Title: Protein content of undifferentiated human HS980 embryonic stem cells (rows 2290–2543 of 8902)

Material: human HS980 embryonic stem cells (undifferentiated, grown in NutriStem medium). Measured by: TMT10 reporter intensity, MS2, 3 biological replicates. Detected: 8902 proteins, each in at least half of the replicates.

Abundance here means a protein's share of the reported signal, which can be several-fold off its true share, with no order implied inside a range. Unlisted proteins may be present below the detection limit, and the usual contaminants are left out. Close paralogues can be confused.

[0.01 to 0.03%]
AAK1; AARSD1; AASDHPPT; AATF; ABT1; ACADSB; ACOT9; ADD3; AGK; AHCYL1.
ANAPC5; AP2A2; ARFIP2; ARHGAP21; ARHGAP29; ARHGEF10; ARHGEF16; ARL3; ATAD1; ATAD3A.
ATL2; ATP6AP2; BAIAP2L1; BAZ1A; BDH2; CACTIN; CAPN5; CCDC88C; CCNB2; CD9.
CDCA2; CDH2; CDK13; CETN2; CGAS; CHD2; CLNS1A; CNBP; CNOT10; CNOT2.
COL5A1; COLGALT1; COPE; CPNE1; CRABP2; CSNK1A1/CSNK1A1L; CSNK1E; CTCF; CTSV; CUX1.
CWC27; CZIB; DARS2; DCPS; DCTN3; DCUN1D5; DDX51; DDX55; DENND4C; DHX8.
DICER1; DLG1; DNAJB12; DPH5; DTL; ECE1; ECH1; ECI2; EDC3; EGFR.
EHMT1; EIF4A2; ELP3; ENPP1; EPB41L3; EPHA2; EPN1; ESRP2; EWSR1; EXOC3.
EXOSC8; FAF1; FAF2; FAM118B; FAU; FKBP15; FLT1; GATAD2B; GBA1; GOLPH3.
GPX8; GSTO1; GTF2E2; GTF3C3; GULP1; HADH; HERC1; HINT1; HSPB1; HTATIP2.
IRGQ; IVNS1ABP; KANK2; KEAP1; KIAA1143; KIDINS220; KIF22; KIF3A; KIF7; KLC2.
KMT2D; LEMD3; LIMD2; LRSAM1; LSM2; MAP2K4; MAP3K4; ME1; MFAP1; MFN1.
MFN2; MIA2; MID1; MOGS; MRI1; MRPL14; MRPL39; MRPL44; MRPL45; MTCH2.
MTIF2; MYD88; MYDGF; MYL6B; MYO1D; NAA16; NDUFA4; NDUFAB1; NDUFB10; NDUFV1.
NEPRO; NIP7; NOL8; NOTCH3; NPTN; NUP37; NUP58; NUSAP1; NUTF2; OSBPL9.
OSGEP; PANK4; PBXIP1; PCK2; PDGFRB; PFN2; PGAM5; PICALM; PIH1D1; PITHD1.
PLD3; PLIN2; PNISR; PNO1; PPIG; PPIL3; PPP3CA; PRDX5; PRKAR1A; PRMT3.
PRPF38B; PTCD3; PTGES2; PTPA; PUS1; PYCR1; RAB11FIP1; RAB9A; RAP1B/RAP1BL; RB1.
RB1CC1; RBP1; RCL1; REXO2; RHOG; RIC8A; RIPK1; RNF2; RPL27A; RSU1.
RWDD1; SAAL1; SCPEP1; SEC22B; SEC62; SETD2; SFXN1; SH3GLB1; SKIC2; SKIC8.
SLC25A22; SLC29A1; SLC39A10; SLC4A7; SNX27; SPDL1; SPIN1; SPTLC2; SREK1; STK24.
STOM; STX3; STX5; STXBP4; SUCLG1; SUMO2; SVIL; TAB1; TAOK2; TCEAL4.
TFB2M; TFE3; THOC6; TIMM50; TJP3; TM9SF2; TMEM214; TNRC6B; TOMM34; TP53I3.
TRIO; TRIOBP; TRIP4; TRMT5; TRUB1; TSN; UBE2G1; UBE4A; UBQLN1; UBXN4.
URB1; URB2; USP19; VPS33B; VWA8; WDR11; WTAP; XAB2; YTHDC1; ZMAT2.
ZNF207; ZNF483; ZNF687; ZNHIT6.